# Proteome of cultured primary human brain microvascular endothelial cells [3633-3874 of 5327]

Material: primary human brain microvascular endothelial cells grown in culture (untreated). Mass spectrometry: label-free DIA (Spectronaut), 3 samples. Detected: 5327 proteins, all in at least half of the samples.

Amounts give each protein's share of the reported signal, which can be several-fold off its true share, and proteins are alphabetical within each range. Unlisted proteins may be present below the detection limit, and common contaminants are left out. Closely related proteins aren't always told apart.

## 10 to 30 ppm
- ABLIM3 Actin-binding LIM protein 3
- EHHADH Peroxisomal bifunctional enzyme
- EPN2 Epsin-2
- FRG1 Protein FRG1
- GALK2 N-acetylgalactosamine kinase
- LMO7 LIM domain only protein 7
- MAP3K11 Mitogen-activated protein kinase kinase kinase 11
- MMGT1 ER membrane protein complex subunit 5
- NECAP1 Adaptin ear-binding coat-associated protein 1
- PEX19 Peroxisomal biogenesis factor 19
- PLAT Tissue-type plasminogen activator
- SCOC Short coiled-coil protein
- SMURF2 E3 ubiquitin-protein ligase SMURF2
- SPATA5L1
- TOX4 TOX high mobility group box family member 4
- TSPAN6 Tetraspanin-6
- VPS39 Vam6/Vps39-like protein
- WDR75 WD repeat-containing protein 75
- WTAP Pre-mRNA-splicing regulator WTAP

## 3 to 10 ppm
- ABCA3 Phospholipid-transporting ATPase ABCA3
- ABCC4 ATP-binding cassette sub-family C member 4
- ABHD11 sn-1-specific diacylglycerol lipase ABHD11
- ADGRG6 Adhesion G-protein coupled receptor G6
- ADO 2-aminoethanethiol dioxygenase
- AGPAT5 1-acyl-sn-glycerol-3-phosphate acyltransferase epsilon
- AMDHD2 N-acetylglucosamine-6-phosphate deacetylase
- APBB2 Amyloid beta precursor protein binding family B member 2
- APIP Methylthioribulose-1-phosphate dehydratase
- ARHGEF28 Rho guanine nucleotide exchange factor 28
- ASAH1 Acid ceramidase
- ASCC1 Activating signal cointegrator 1 complex subunit 1
- ASF1A Histone chaperone ASF1A
- ATG4B Cysteine protease ATG4B
- ATP2C1 Calcium-transporting ATPase type 2C member 1
- ATP5MF ATP synthase F(0) complex subunit f, mitochondrial
- ATRX Transcriptional regulator ATRX
- B3GAT3 Galactosylgalactosylxylosylprotein 3-beta-glucuronosyltransferase 3
- BACE2 Beta-secretase 2
- BAG5 BAG family molecular chaperone regulator 5
- BMPR2 Bone morphogenetic protein receptor type-2
- C5orf51
- CCDC12 Coiled-coil domain-containing protein 12
- CCDC171 Coiled-coil domain-containing protein 171
- CCDC51 Mitochondrial potassium channel
- CCDC86 Coiled-coil domain-containing protein 86
- CCNY Cyclin-Y
- CDC27 Cell division cycle protein 27 homolog
- CDC40 Pre-mRNA-processing factor 17
- CDC42EP1 Cdc42 effector protein 1
- CDKN1A Cyclin-dependent kinase inhibitor 1
- CDS2 Phosphatidate cytidylyltransferase 2
- CFDP1 Craniofacial development protein 1
- CHD1 Chromodomain-helicase-DNA-binding protein 1
- CHD1L Chromodomain-helicase-DNA-binding protein 1-like
- CHKB Choline/ethanolamine kinase
- CHMP7 Charged multivesicular body protein 7
- CHST14 Carbohydrate sulfotransferase 14
- CIP2A Protein CIP2A
- CLIP2 CAP-Gly domain-containing linker protein 2
- COA3 Cytochrome c oxidase assembly factor 3 homolog, mitochondrial
- COA7 Cytochrome c oxidase assembly factor 7
- COMMD10 COMM domain-containing protein 10
- COMMD9 COMM domain-containing protein 9
- COX7A2L Cytochrome c oxidase subunit 7A2-like, mitochondrial
- CTDNEP1 CTD nuclear envelope phosphatase 1
- CUL7 Cullin-7
- CWC27 Spliceosome-associated protein CWC27 homolog
- CXorf38 Uncharacterized protein CXorf38
- DBT Lipoamide acyltransferase component of branched-chain alpha-keto acid dehydrogenase complex, mitochondrial
- DCP1A mRNA-decapping enzyme 1A
- DCTN5 Dynactin subunit 5
- DEGS1 Sphingolipid delta(4)-desaturase DES1
- DERPC Decreased expression in renal and prostate cancer protein
- DHX8 ATP-dependent RNA helicase DHX8
- DIEXF
- DLGAP5 Disks large-associated protein 5
- EIF1AX Eukaryotic translation initiation factor 1A, X-chromosomal
- ENY2 Transcription and mRNA export factor ENY2
- EPB41 Protein 4.1
- ERBIN Erbin
- ERLEC1 Endoplasmic reticulum lectin 1
- EXD2 Exonuclease 3'-5' domain-containing protein 2
- EXOC6B Exocyst complex component 6B
- EXOG Nuclease EXOG, mitochondrial
- EXOSC3 Exosome complex component RRP40
- FAM20B Glycosaminoglycan xylosylkinase
- FAM91A1 Protein FAM91A1
- FASTKD2 FAST kinase domain-containing protein 2, mitochondrial
- FCHO2 F-BAR domain only protein 2
- FKBP14 Peptidyl-prolyl cis-trans isomerase FKBP14
- FN3KRP Ketosamine-3-kinase
- FTSJ1 tRNA (cytidine(32)/guanosine(34)-2'-O)-methyltransferase
- FXN Frataxin, mitochondrial
- GADD45GIP1 Large ribosomal subunit protein mL64
- GDE1 Glycerophosphodiester phosphodiesterase 1
- GET1 Guided entry of tail-anchored proteins factor 1
- GLMN Glomulin
- GNPAT Dihydroxyacetone phosphate acyltransferase
- GPC1 Glypican-1
- GRAP GRB2-related adapter protein
- HACL1 2-hydroxyacyl-CoA lyase 1
- HAUS5 HAUS augmin-like complex subunit 5
- HIKESHI Protein Hikeshi
- ICMT Protein-S-isoprenylcysteine O-methyltransferase
- IL15RA Interleukin-15 receptor subunit alpha
- INTS10 Integrator complex subunit 10
- INTS3 Integrator complex subunit 3
- INTS7 Integrator complex subunit 7
- ITPRIP Inositol 1,4,5-trisphosphate receptor-interacting protein
- JMJD6 Bifunctional arginine demethylase and lysyl-hydroxylase JMJD6
- KCTD5 BTB/POZ domain-containing protein KCTD5
- KIDINS220 Kinase D-interacting substrate of 220 kDa
- LEO1 RNA polymerase-associated protein LEO1
- LIG4 DNA ligase 4
- LRCH1 Leucine-rich repeat and calponin homology domain-containing protein 1
- LSM14A Protein LSM14 homolog A
- LYSMD2 LysM and putative peptidoglycan-binding domain-containing protein 2
- MAIP1 m-AAA protease-interacting protein 1, mitochondrial
- MARCHF5 E3 ubiquitin-protein ligase MARCHF5
- MARK2 Serine/threonine-protein kinase MARK2
- MBLAC2 Acyl-coenzyme A thioesterase MBLAC2
- MCC Colorectal mutant cancer protein
- METTL16 RNA N(6)-adenosine-methyltransferase METTL16
- MFSD1 Lysosomal dipeptide transporter MFSD1
- MME Neprilysin
- MPI Mannose-6-phosphate isomerase
- MRPL10 Large ribosomal subunit protein uL10m
- MRPL34 Large ribosomal subunit protein bL34m
- MRPS12 Small ribosomal subunit protein uS12m
- MTFP1 Mitochondrial fission process protein 1
- MTHFD2 Bifunctional methylenetetrahydrofolate dehydrogenase/cyclohydrolase, mitochondrial
- MTM1 Myotubularin
- MTMR9 Myotubularin-related protein 9
- MYO10 Unconventional myosin-X
- NAT1 Arylamine N-acetyltransferase 1
- NEXN Nexilin
- NFKB2 Nuclear factor NF-kappa-B p100 subunit
- NLRX1 NLR family member X1
- NOL10 Nucleolar protein 10
- NOL9 Polynucleotide 5'-hydroxyl-kinase NOL9
- NSUN4 5-cytosine rRNA methyltransferase NSUN4
- NUB1 NEDD8 ultimate buster 1
- NUBP1 Cytosolic Fe-S cluster assembly factor NUBP1
- NUCKS1 Nuclear ubiquitous casein and cyclin-dependent kinase substrate 1
- NUDT16L1 Tudor-interacting repair regulator protein
- NUDT4B Diphosphoinositol polyphosphate phosphohydrolase NUDT4B
- NUP58 Nucleoporin p58/p45
- ODR4 Protein odr-4 homolog
- PBRM1 Protein polybromo-1
- PDCD2L Programmed cell death protein 2-like
- PDE6D Retinal rod rhodopsin-sensitive cGMP 3',5'-cyclic phosphodiesterase subunit delta
- PEAK1 Inactive tyrosine-protein kinase PEAK1
- PELO Protein pelota homolog
- PHAX Phosphorylated adapter RNA export protein
- PLEKHA1 Pleckstrin homology domain-containing family A member 1
- PLXNB2 Plexin-B2
- POLR1E DNA-directed RNA polymerase I subunit RPA49
- PPP1R2/PPP1R2B Protein phosphatase inhibitor 2
- PPP2R1B Serine/threonine-protein phosphatase 2A 65 kDa regulatory subunit A beta isoform
- PPP2R5A Serine/threonine-protein phosphatase 2A 56 kDa regulatory subunit alpha isoform
- PPP6R2 Serine/threonine-protein phosphatase 6 regulatory subunit 2
- PRAG1 Inactive tyrosine-protein kinase PRAG1
- PRORP Mitochondrial ribonuclease P catalytic subunit
- PRRC2B Protein PRRC2B
- PTDSS2 Phosphatidylserine synthase 2
- PTPN9 Tyrosine-protein phosphatase non-receptor type 9
- PTRH1 Peptidyl-tRNA hydrolase
- RAB1A Ras-related protein Rab-1A
- RAB5A Ras-related protein Rab-5A
- RABAC1 Prenylated Rab acceptor protein 1
- RABGGTB Geranylgeranyl transferase type-2 subunit beta
- RANBP9 Ran-binding protein 9
- RB1 Retinoblastoma-associated protein
- RBM42 RNA-binding protein 42
- RCC1L RCC1-like G exchanging factor-like protein
- RIPK1 Receptor-interacting serine/threonine-protein kinase 1
- RNASEH2A Ribonuclease H2 subunit A
- RPP40 Ribonuclease P protein subunit p40
- RPS6KA1 Ribosomal protein S6 kinase alpha-1
- RWDD4 RWD domain-containing protein 4
- SACS Sacsin
- SASH1 SAM and SH3 domain-containing protein 1
- SCAMP1 Secretory carrier-associated membrane protein 1
- SDF2L1 Stromal cell-derived factor 2-like protein 1
- SEC11C Signal peptidase complex catalytic subunit SEC11C
- SIN3A Paired amphipathic helix protein Sin3a
- SIRT3 NAD-dependent protein deacetylase sirtuin-3, mitochondrial
- SLC12A7 Solute carrier family 12 member 7
- SLC25A20 Mitochondrial carnitine/acylcarnitine carrier protein
- SLC35E1 Solute carrier family 35 member E1
- SLC43A3 Equilibrative nucleobase transporter 1
- SLC7A5 Large neutral amino acids transporter small subunit 1
- SLC9A1 Sodium/hydrogen exchanger 1
- SLFN5 Schlafen family member 5
- SMARCD2 SWI/SNF-related matrix-associated actin-dependent regulator of chromatin subfamily D member 2
- SMG9 Nonsense-mediated mRNA decay factor SMG9
- SPC24 Kinetochore protein Spc24
- STAMBP STAM-binding protein
- STK38 Serine/threonine-protein kinase 38
- STX6 Syntaxin-6
- SUGP2 SURP and G-patch domain-containing protein 2
- SYNE2 Nesprin-2
- TAB1 TGF-beta-activated kinase 1 and MAP3K7-binding protein 1
- TARS2 Threonine--tRNA ligase, mitochondrial
- TBC1D22A TBC1 domain family member 22A
- TFCP2 Alpha-globin transcription factor CP2
- TFIP11 Tuftelin-interacting protein 11
- THOC5 THO complex subunit 5
- TK1 Thymidine kinase, cytosolic
- TMA16 Translation machinery-associated protein 16
- TMA7 Translation machinery-associated protein 7
- TMEM70 Transmembrane protein 70, mitochondrial
- TNS2 Tensin-2
- TOE1 Target of EGR1 protein 1
- TRAPPC11 Trafficking protein particle complex subunit 11
- TRIM24 Transcription intermediary factor 1-alpha
- TRIM32 E3 ubiquitin-protein ligase TRIM32
- TSPAN13 Tetraspanin-13
- TSPAN18 Tetraspanin-18
- TSTD1 Thiosulfate:glutathione sulfurtransferase
- TTC28 Tetratricopeptide repeat protein 28
- TXLNG Gamma-taxilin
- UBA7 Ubiquitin-like modifier-activating enzyme 7
- UBAP2 Ubiquitin-associated protein 2
- UBE2C Ubiquitin-conjugating enzyme E2 C
- UBR1 E3 ubiquitin-protein ligase UBR1
- USP19 Ubiquitin carboxyl-terminal hydrolase 19
- USP24 Ubiquitin carboxyl-terminal hydrolase 24
- VIPAS39 Spermatogenesis-defective protein 39 homolog
- VWA8 von Willebrand factor A domain-containing protein 8
- WASHC2A WASH complex subunit 2A
- WDFY3 WD repeat and FYVE domain-containing protein 3
- WDR4 tRNA (guanine-N(7)-)-methyltransferase non-catalytic subunit WDR4
- WDR55 WD repeat-containing protein 55
- WDR74 WD repeat-containing protein 74
- WIZ Protein Wiz
- WRNIP1 ATPase WRNIP1
- YIF1A Protein YIF1A
- ZDHHC20 Palmitoyltransferase ZDHHC20
- ZFAND1 AN1-type zinc finger protein 1
- ZFYVE1 Zinc finger FYVE domain-containing protein 1
- ZZEF1 Zinc finger ZZ-type and EF-hand domain-containing protein 1